Xenopus laevis ube2i SUMO-conjugating enzyme UBC9 [P63282]

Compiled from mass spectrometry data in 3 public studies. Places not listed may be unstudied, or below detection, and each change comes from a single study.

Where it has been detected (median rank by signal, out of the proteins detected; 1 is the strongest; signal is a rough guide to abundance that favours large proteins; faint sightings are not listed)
- oocytes — #470 of 5100 (1 study)

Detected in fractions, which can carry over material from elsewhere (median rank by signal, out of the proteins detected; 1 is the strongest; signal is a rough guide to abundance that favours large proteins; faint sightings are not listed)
- egg extract, chromatin — #260 of 1200 (1 study)

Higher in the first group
- Ran-L43E and PEG 3350 (lamin assembly conditions) vs buffer only, in sucrose gradient fraction 10 of interphase egg extract from Xenopus laevis: 3.6× (n=3)